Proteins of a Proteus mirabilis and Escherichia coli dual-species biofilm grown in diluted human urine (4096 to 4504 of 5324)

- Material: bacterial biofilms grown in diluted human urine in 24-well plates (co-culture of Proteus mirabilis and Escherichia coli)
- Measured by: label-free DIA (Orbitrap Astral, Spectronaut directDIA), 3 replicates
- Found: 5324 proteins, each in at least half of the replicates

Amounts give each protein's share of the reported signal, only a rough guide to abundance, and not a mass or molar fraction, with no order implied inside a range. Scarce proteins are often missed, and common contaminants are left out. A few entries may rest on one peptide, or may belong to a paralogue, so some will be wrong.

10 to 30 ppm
- arnF, Probable 4-amino-4-deoxy-L-arabinose-phosphoundecaprenol flippase subunit ArnF from Proteus mirabilis
- betI, HTH-type transcriptional regulator BetI from Proteus mirabilis
- caiA, Crotonobetainyl-CoA reductase from Proteus mirabilis
- citC, [Citrate [pro-3S]-lyase] ligase from Escherichia coli
- coaE, Dephospho-CoA kinase from Escherichia coli
- cya, Adenylate cyclase from Proteus mirabilis
- cysI, Sulfite reductase [NADPH] hemoprotein beta-component from Escherichia coli
- cysJ, Sulfite reductase [NADPH] flavoprotein alpha-component from Escherichia coli
- dcuC, Anaerobic C4-dicarboxylate transporter DcuC from Escherichia coli
- dnaE, DNA polymerase III subunit alpha from Escherichia coli
- fdhD, Sulfur carrier protein FdhD from Proteus mirabilis
- feoC, Probable [Fe-S]-dependent transcriptional repressor from Proteus mirabilis
- fetB, Probable iron export permease protein FetB from Escherichia coli
- fucA, L-fuculose phosphate aldolase from Escherichia coli
- gntT, High-affinity gluconate transporter from Escherichia coli
- hcp, Hydroxylamine reductase from Proteus mirabilis
- iroD, Iron(III) salmochelin esterase from Escherichia coli
- iroE, Apo-salmochelin esterase from Escherichia coli
- kefC, Glutathione-regulated potassium-efflux system protein KefC from Escherichia coli
- mdtA, Multidrug resistance protein MdtA from Escherichia coli
- menC, o-succinylbenzoate synthase from Escherichia coli
- prlF, Antitoxin PrlF from Escherichia coli
- rbsA, Ribose import ATP-binding protein RbsA from Escherichia coli
- rluC, Ribosomal large subunit pseudouridine synthase C from Escherichia coli
- rluF, Dual-specificity RNA pseudouridine synthase RluF from Escherichia coli
- rpmI, Large ribosomal subunit protein bL35 from Proteus mirabilis
- rsmF, Ribosomal RNA small subunit methyltransferase F from Escherichia coli
- rsmJ, Ribosomal RNA small subunit methyltransferase J from Proteus mirabilis
- rsxC, Ion-translocating oxidoreductase complex subunit C from Escherichia coli
- ruvC, Crossover junction endodeoxyribonuclease RuvC from Proteus mirabilis
- thiG, Thiazole synthase from Proteus mirabilis
- tus, DNA replication terminus site-binding protein from Escherichia coli
- ubiG, Ubiquinone biosynthesis O-methyltransferase from Escherichia coli
- ugpC, sn-glycerol-3-phosphate import ATP-binding protein UgpC from Escherichia coli
- ureA, Urease subunit gamma from Proteus mirabilis
- ureE, Urease accessory protein UreE from Proteus mirabilis
- WP_000010139.1, 23S rRNA (guanine(745)-N(1))-methyltransferase
- WP_000011644.1, carbon-nitrogen hydrolase family protein YobB
- WP_000013046.1, aspartate carbamoyltransferase
- WP_000018005.1, DNA-binding transcriptional regulator NfeR
- WP_000019194.1, putrescine/proton symporter PlaP
- WP_000019227.1, chorismate lyase
- WP_000026117.1, glycolate oxidase subunit GlcD
- WP_000035632.1, DNA polymerase II
- WP_000039862.1, phosphoadenosine phosphosulfate reductase
- WP_000042538.1, excinuclease ABC subunit UvrB
- WP_000042886.1, DUF2500 domain-containing protein
- WP_000050328.1, citrate/succinate antiporter CitT
- WP_000060112.1, DNA replication/repair protein RecF
- WP_000062878.1, transcriptional activator NhaR
- WP_000065791.1, glutaredoxin-dependent arsenate reductase
- WP_000082183.1, DNA mismatch repair endonuclease MutH
- WP_000091016.1, manganese-binding transcriptional regulator MntR
- WP_000098025.1, PTS galactosamine transporter subunit IIB
- WP_000098433.1, muropeptide MFS transporter AmpG
- WP_000100043.1, OmpH family outer membrane protein
- WP_000107474.1, aldose 1-epimerase family protein
- WP_000110076.1
- WP_000114648.1, succinate--CoA ligase subunit alpha
- WP_000117711.1, tRNA cyclic N6-threonylcarbamoyladenosine(37) synthase TcdA
- WP_000122165.1, TIR domain-containing protein
- WP_000130380.1, luciferase-like monooxygenase
- WP_000133631.1, HTH-type transcriptional regulator UlaR
- WP_000135618.1, F0F1 ATP synthase subunit A
- WP_000138728.1, YcjF family protein
- WP_000139520.1
- WP_000145410.1, hydrogenase 2 small subunit
- WP_000148581.1, aspartate carbamoyltransferase regulatory subunit
- WP_000153091.1, ankyrin repeat domain-containing protein
- WP_000156927.1, ABC transporter ATP-binding protein
- WP_000175635.1, protein adenylyltransferase SelO
- WP_000176192.1, glycine cleavage system transcriptional repressor
- WP_000179501.1, mal regulon transcriptional regulator MalI
- WP_000190646.1, phosphatidylglycerophosphatase C
- WP_000194414.1, cysteine hydrolase
- WP_000196965.1, ParA family protein
- WP_000198473.1, beta-ketoacyl-ACP synthase
- WP_000205822.1, galactofuranose ABC transporter, ATP-binding protein YtfR
- WP_000213094.1, dimethylsulfoxide reductase iron-sulfur subunit DmsB
- WP_000237947.1, amino-acid N-acetyltransferase
- WP_000252980.1, MAPEG family protein
- WP_000256203.1, LPS biosynthesis-modulating metalloenzyme YejM
- WP_000262113.1, colicin V production protein
- WP_000268419.1, DedA family general envelope maintenance protein YghB
- WP_000279878.1, tyrosine-type recombinase/integrase
- WP_000284027.1, lipoyl(octanoyl) transferase LipB
- WP_000288390.1, DNA-3-methyladenine glycosylase 2
- WP_000291567.1
- WP_000291746.1
- WP_000323555.1, universal stress protein UspD
- WP_000340206.1, potassium/proton antiporter
- WP_000345349.1, PTS ascorbate transporter subunit IIC
- WP_000360415.1, lipopolysaccharide core heptosyltransferase RfaQ
- WP_000368121.1, formate/nitrite transporter family protein
- WP_000378562.1, shikimate transporter
- WP_000388087.1
- WP_000394983.1, CNNM family cation transport protein YoaE
- WP_000406487.1, transcriptional regulator ExuR
- WP_000432970.1, transcriptional regulator AsnC
- WP_000434038.1, GntR family transcriptional regulator
- WP_000438947.1, DNA-3-methyladenine glycosylase I
- WP_000444744.1, 3',5'-cyclic-AMP phosphodiesterase
- WP_000450473.1, HAAAP family serine/threonine permease SdaC
- WP_000459216.1, xanthine dehydrogenase FAD-binding subunit XdhB
- WP_000464491.1, arginine ABC transporter permease ArtM
- WP_000470565.1, cyclic di-GMP phosphodiesterase
- WP_000470718.1, LysR substrate-binding domain-containing protein
- WP_000516335.1, SEL1-like repeat protein
- WP_000516891.1, helix-turn-helix transcriptional regulator
- WP_000524076.1, carboxymuconolactone decarboxylase family protein
- WP_000528376.1, cytochrome c-type protein NapC
- WP_000537317.1, hypothetical protein
- WP_000540994.1, (S)-ureidoglycine aminohydrolase
- WP_000545042.1, NADH-quinone oxidoreductase subunit NuoE
- WP_000564738.1, tRNA 5-methoxyuridine(34)/uridine 5-oxyacetic acid(34) synthase CmoB
- WP_000569080.1, glutamine ABC transporter ATP-binding protein GlnQ
- WP_000569958.1, ABC transporter permease
- WP_000578103.1, DEAD/DEAH box helicase
- WP_000581502.1, IrmA family protein
- WP_000590253.1, ABC transporter ATP-binding protein
- WP_000598641.1, two-component system response regulator BtsR
- WP_000600725.1, glutathione-regulated potassium-efflux system oxidoreductase KefF
- WP_000602503.1, 2-dehydro-3-deoxy-D-gluconate 5-dehydrogenase KduD
- WP_000610901.1, Co2+/Mg2+ efflux protein ApaG
- WP_000612982.1, FAD-binding and (Fe-S)-binding domain-containing protein
- WP_000614960.1, MurR/RpiR family transcriptional regulator
- WP_000626404.1, L-serine ammonia-lyase II
- WP_000633596.1, pirin family protein
- WP_000639875.1, YfdY family protein
- WP_000654298.1, site-specific integrase
- WP_000673932.1, exodeoxyribonuclease III
- WP_000678402.1, ATP-dependent DNA helicase RecG
- WP_000685055.1, ammonium transporter AmtB
- WP_000691039.1, D-mannonate dehydratase ManD
- WP_000699726.1, colanic acid biosynthesis fucosyltransferase WcaI
- WP_000703047.1, yersiniabactin biosynthesis salicylate synthase Irp9/YbtS
- WP_000703959.1, YidH family protein
- WP_000732519.1, two-component system sensor histidine kinase RstB
- WP_000742141.1, adenine-specific DNA-methyltransferase
- WP_000762890.1, antitermination protein
- WP_000775939.1, exodeoxyribonuclease V subunit alpha
- WP_000776191.1, peptidoglycan DD-transpeptidase MrdA
- WP_000784838.1, cytochrome c peroxidase
- WP_000799889.1, lipoprotein
- WP_000808349.1, L-fuculokinase
- WP_000816188.1, hypothetical protein
- WP_000829013.1, formate dehydrogenase cytochrome b556 subunit
- WP_000829302.1, tRNA cytosine(34) acetyltransferase TmcA
- WP_000877153.1, macrodomain Ter protein MatP
- WP_000878140.1, DUF1428 domain-containing protein
- WP_000879821.1, helix-turn-helix transcriptional regulator
- WP_000884933.1, DNA oxidative demethylase AlkB
- WP_000891353.1, lipopolysaccharide assembly protein LapB
- WP_000900959.1, YdbH family protein
- WP_000901082.1, VOC family protein
- WP_000917878.1, ribonuclease HI
- WP_000918039.1, nitrate/nitrite two-component system sensor histidine kinase NarX
- WP_000930891.1, thioesterase family protein
- WP_000938855.1, dipeptide ABC transporter permease DppB
- WP_000939207.1, lipoprotein YdjY
- WP_000940551.1, EF-P beta-lysylation protein EpmB
- WP_000944256.1, exodeoxyribonuclease X
- WP_000945018.1, methylated-DNA--[protein]-cysteine S-methyltransferase
- WP_000953416.1, ferric-rhodotorulic acid/ferric-coprogen receptor FhuE
- WP_000968206.1, CidB/LrgB family autolysis modulator
- WP_000968518.1, DUF1828 domain-containing protein
- WP_000970324.1, NfeD family protein
- WP_000979659.1, oligopeptide ABC transporter permease OppC
- WP_000982162.1, amino acid permease
- WP_000988308.1, cellulose biosynthesis protein BcsF
- WP_000988709.1, PPC domain-containing DNA-binding protein
- WP_000997016.1, 2,5-didehydrogluconate reductase DkgB
- WP_001001003.1, propanediol utilization system methionine adenosyltransferase GrpR
- WP_001010714.1, cystine/sulfocysteine:cation symporter
- WP_001024876.1, aspartate:alanine antiporter
- WP_001028626.1, phosphoribosylglycinamide formyltransferase
- WP_001030339.1, endonuclease III
- WP_001032044.1, hypothetical protein
- WP_001032962.1, exopolygalacturonate lyase
- WP_001034089.1, serine protease autotransporter toxin Sat
- WP_001043802.1, penicillin-insensitive murein endopeptidase
- WP_001056695.1, DNA-binding transcriptional regulator HexR
- WP_001058323.1, hydrogenase 1 small subunit
- WP_001060030.1, MurR/RpiR family transcriptional regulator
- WP_001064038.1, lipopolysaccharide N-acetylmannosaminouronosyltransferase
- WP_001075873.1
- WP_001077063.1, acyl-CoA synthetase
- WP_001081868.1, hydrogenase 2 operon protein HybA
- WP_001092461.1, ribosomal protein S18-alanine N-acetyltransferase
- WP_001112301.1, galactose/proton symporter
- WP_001116468.1, 2-dehydro-3-deoxy-6-phosphogalactonate aldolase
- WP_001120722.1, diaminopimelate decarboxylase
- WP_001124926.1, substrate-binding domain-containing protein
- WP_001125431.1, type II toxin-antitoxin system serine/threonine protein kinase toxin HipA
- WP_001128336.1, gnt-II system L-idonate transporter
- WP_001128858.1, peptide ABC transporter ATP-binding protein SapD
- WP_001131332.1, VOC family metalloprotein YjdN
- WP_001135667.1, YejL family protein
- WP_001136536.1, SDR family oxidoreductase
- WP_001140251.1, peptidylprolyl isomerase PpiC
- WP_001143220.1
- WP_001171873.1, pantetheine-phosphate adenylyltransferase
- WP_001175629.1, N-acetylmuramic acid 6-phosphate etherase
- WP_001181706.1, acetolactate synthase small subunit
- WP_001185272.1
- WP_001190062.1, nickel-responsive transcriptional regulator NikR
- WP_001191031.1, DUF4186 domain-containing protein
- WP_001194609.1, anthranilate synthase component I
- WP_001195025.1, recombination mediator RecR
- WP_001195231.1, glutaredoxin 1
- WP_001211011.1, YobH family protein
- WP_001211554.1, cytochrome c-type biogenesis thiol:disulfide oxidoreductase CcmH
- WP_001218910.1, integrase arm-type DNA-binding domain-containing protein
- WP_001225077.1, cellulose synthase complex outer membrane protein BcsC
- WP_001235634.1, SmdA family multidrug ABC transporter permease/ATP-binding protein
- WP_001235780.1, DNA topoisomerase III
- WP_001238241.1
- WP_001238867.1, DNA helicase Rep
- WP_001240663.1, TonB-dependent siderophore receptor
- WP_001243431.1, small heat shock chaperone IbpB
- WP_001244821.1, type 1 fimbria minor subunit FimF
- WP_001251365.1, lipoprotein-releasing ABC transporter permease subunit LolE
- WP_001256548.1, phosphatidylglycerophosphatase B
- WP_001259255.1, YoeB-YefM toxin-antitoxin system antitoxin YefM
- WP_001266320.1, biofilm formation regulator HmsP
- WP_001267923.1, DNA polymerase III subunit delta'
- WP_001273524.1, aldehyde ferredoxin oxidoreductase
- WP_001277222.1, DUF167 family protein YggU
- WP_001283590.1, tRNA pseudouridine(38-40) synthase TruA
- WP_001293612.1, histidine ABC transporter ATP-binding protein HisP
- WP_001295241.1, DUF1198 domain-containing protein
- WP_001295552.1, SCP2 domain-containing protein
- WP_001295994.1, membrane-bound lytic murein transglycosylase EmtA
- WP_001296056.1, YdcH family protein
- WP_001296125.1, methylglyoxal reductase YeaE
- WP_001296131.1, ribonuclease D
- WP_001296434.1, glycerate 2-kinase
- WP_001297764.1, transcriptional regulator GlcC
- WP_001297972.1, high-affinity branched-chain amino acid ABC transporter substrate-binding protein LivK
- WP_001298035.1, GNAT family N-acetyltransferase
- WP_001298046.1, YfcC family protein
- WP_001298382.1, DNA-binding transcriptional regulator YqhC
- WP_001298446.1, oxygen-dependent coproporphyrinogen oxidase
- WP_001298572.1, 5-amino-6-(5-phospho-D-ribitylamino)uracil phosphatase
- WP_001302016.1, LexA family transcriptional regulator
- WP_001304291.1, VOC family protein
- WP_001304310.1, thiosulfate sulfurtransferase YnjE
- WP_001304662.1, PTS trehalose transporter subunit IIBC
- WP_001304723.1, beta-ketoacyl synthase chain length factor
- WP_001304728.1, beta-ketoacyl-[acyl-carrier-protein] synthase family protein
- WP_001304798.1, two-component system sensor histidine kinase KdpD
- WP_001304821.1, glyoxylate carboligase
- WP_001304867.1, LysR family transcriptional regulator
- WP_001305004.1, YceK/YidQ family lipoprotein
- WP_001305177.1, mannitol dehydrogenase family protein
- WP_001339518.1
- WP_001362826.1, phosphoadenosine phosphosulfate reductase
- WP_001362934.1, YchJ family protein
- WP_001443123.1, stress response translation initiation inhibitor YciH
- WP_001443132.1, M16 family metallopeptidase
- WP_001443177.1, PTS sugar transporter subunit IIA
- WP_001443194.1, Fe(3+)-siderophore ABC transporter permease
- WP_001513404.1, fimbria/pilus periplasmic chaperone
- WP_001529413.1, hexuronate transporter ExuT
- WP_002378063.1, KDGP aldolase family protein
- WP_004242542.1, ParD-like family protein
- WP_004242614.1, ATP-binding cassette domain-containing protein
- WP_004242702.1, murein biosynthesis integral membrane protein MurJ
- WP_004242803.1, YnbE family lipoprotein
- WP_004242883.1, two-component system sensor histidine kinase KdpD
- WP_004242905.1, dihydrodipicolinate synthase family protein
- WP_004243022.1, electron transport complex subunit RsxD
- WP_004243058.1, PHP domain-containing protein
- WP_004243243.1, ABC transporter ATP-binding protein
- WP_004243455.1, hypothetical protein
- WP_004243467.1, DNA polymerase III subunit theta
- WP_004243493.1, flagella biosynthesis regulatory protein FliZ
- WP_004243520.1, flagellar motor switch protein FliM
- WP_004243555.1, protein-glutamate O-methyltransferase CheR
- WP_004243572.1, protein DsrB
- WP_004243748.1, YfcL family protein
- WP_004244124.1, cell division protein FtsL
- WP_004244212.1, SIS domain-containing protein
- WP_004244325.1, fimbria/pilus periplasmic chaperone
- WP_004244334.1, PHP domain-containing protein
- WP_004244368.1, endonuclease/exonuclease/phosphatase family protein
- WP_004244479.1, ABC transporter permease
- WP_004244612.1, type VI secretion system-associated protein VasI
- WP_004244675.1, membrane integrity-associated transporter subunit PqiA
- WP_004244693.1, sulfurtransferase TusE
- WP_004244797.1, (Na+)-NQR maturation NqrM
- WP_004244812.1, LysR family transcriptional regulator
- WP_004245028.1, helix-turn-helix domain-containing protein
- WP_004245070.1, multidrug efflux transporter transcriptional repressor AcrR
- WP_004245074.1, HHA domain-containing protein
- WP_004245096.1, muropeptide MFS transporter AmpG
- WP_004245160.1, phosphate regulon sensor histidine kinase PhoR
- WP_004245181.1, HyaD/HybD family hydrogenase maturation endopeptidase
- WP_004245184.1, hydrogenase 2 operon protein HybA
- WP_004245338.1, sodium/pantothenate symporter
- WP_004245341.1, tRNA dihydrouridine synthase DusB
- WP_004245418.1, sigma 54-interacting transcriptional regulator
- WP_004245556.1, esterase YqiA
- WP_004245630.1, ABC transporter substrate-binding protein
- WP_004245688.1, hydrogenase 4 subunit H
- WP_004245842.1, helix-turn-helix domain-containing protein
- WP_004245870.1, BMC domain-containing protein
- WP_004246136.1, NCS2 family permease
- WP_004246220.1, ABC transporter permease
- WP_004246340.1, ECA oligosaccharide polymerase
- WP_004246423.1, multidrug efflux MFS transporter EmrD
- WP_004246474.1, pantetheine-phosphate adenylyltransferase
- WP_004246580.1, putative 2-aminoethylphosphonate ABC transporter substrate-binding protein
- WP_004246725.1, Ail/Lom family outer membrane beta-barrel protein
- WP_004246732.1, dipeptide/oligopeptide/nickel ABC transporter ATP-binding protein
- WP_004246767.1, GNAT family N-acetyltransferase
- WP_004246877.1, hydrolase
- WP_004246886.1, YheV family putative zinc ribbon protein
- WP_004247119.1, 23S rRNA pseudouridine(2457) synthase RluE
- WP_004247268.1, zinc metalloprotease HtpX
- WP_004247346.1, PTS trehalose transporter subunit IIBC
- WP_004247531.1, OprD family outer membrane porin
- WP_004247575.1, tRNA dihydrouridine(16) synthase DusC
- WP_004247956.1, fimbrial protein
- WP_004247958.1, fimbrial chaperone
- WP_004247977.1, VOC family protein
- WP_004247996.1, TetR family transcriptional regulator
- WP_004248058.1, MetQ/NlpA family lipoprotein
- WP_004248319.1, RNA polymerase sigma factor FliA
- WP_004248342.1, flagellar biosynthesis anti-sigma factor FlgM
- WP_004248701.1, amino acid permease
- WP_004249044.1, class I SAM-dependent methyltransferase
- WP_004249075.1, phosphate ABC transporter permease PstA
- WP_004249653.1, EamA family transporter RarD
- WP_004249682.1, gamma carbonic anhydrase family protein
- WP_004249858.1, adenine-specific DNA-methyltransferase
- WP_004249959.1
- WP_004250001.1, hypothetical protein
- WP_004250244.1, tRNA pseudouridine(65) synthase TruC
- WP_004250908.1, molybdate ABC transporter substrate-binding protein
- WP_004251487.1, DUF3440 domain-containing protein
- WP_004251632.1, carboxymuconolactone decarboxylase family protein
- WP_004252252.1, glycine betaine/L-proline ABC transporter permease ProW
- WP_004252487.1
- WP_004252906.1, Trk system potassium transporter TrkH
- WP_012367482.1, SmdB family multidrug efflux ABC transporter permease/ATP-binding protein
- WP_012367510.1, nucleoside triphosphate pyrophosphohydrolase
- WP_012367555.1, glutaminase B
- WP_012367574.1
- WP_012367586.1
- WP_012367631.1, major capsid protein
- WP_012367661.1
- WP_012367701.1
- WP_012367785.1, phage major capsid protein
- WP_012367868.1, Imm53 family immunity protein
- WP_012367883.1, SDR family oxidoreductase
- WP_012367945.1
- WP_012367987.1
- WP_012367991.1, PLP-dependent aminotransferase family protein
- WP_012368010.1
- WP_012368011.1
- WP_012368013.1, two-component system response regulator RssB
- WP_012368017.1
- WP_012368063.1, methyl-accepting chemotaxis protein
- WP_012368069.1
- WP_012368077.1, ATP-binding protein
- WP_012368084.1
- WP_012368094.1, tryptophan--tRNA ligase
- WP_012368111.1
- WP_012368130.1
- WP_012368147.1
- WP_012368183.1, phage major tail tube protein
- WP_012368202.1, XRE family transcriptional regulator
- WP_012368264.1
- WP_012368282.1
- WP_012368307.1, SecY-interacting protein
- WP_012368319.1, DNA polymerase II
- WP_012368334.1
- WP_012368340.1, NUDIX domain-containing protein
- WP_012368347.1
- WP_012368408.1
- WP_012368418.1, glycosyltransferase
- WP_012368445.1, hypothetical protein
- WP_012368461.1, regulatory protein RecX
- WP_012368613.1, phosphonoacetaldehyde hydrolase
- WP_012368630.1
- WP_012368643.1
- WP_012368652.1, glycosyltransferase family 9 protein
- WP_012368668.1
- WP_012368804.1, His-Xaa-Ser repeat protein HxsA
- WP_012368821.1
- WP_012368854.1
- WP_012368905.1, hypothetical protein
- WP_012368913.1, hypothetical protein
- WP_014524954.1
- WP_023843605.1, NAD-binding protein
- WP_041707094.1, filamentous hemagglutinin N-terminal domain-containing protein
- WP_041707123.1
- WP_077897989.1, fimbrial protein
- WP_170838183.1
- WP_229023555.1, DUF550 domain-containing protein
- WP_232504898.1
- xerC, Tyrosine recombinase XerC from Proteus mirabilis
- xseA, Exodeoxyribonuclease 7 large subunit from Escherichia coli
- yciC, UPF0259 membrane protein YciC from Escherichia coli
- yhaV, Toxin YhaV from Escherichia coli
- yidZ, HTH-type transcriptional regulator YidZ from Escherichia coli
- ypdB, Transcriptional regulatory protein YpdB from Escherichia coli
- zapC, Cell division protein ZapC from Proteus mirabilis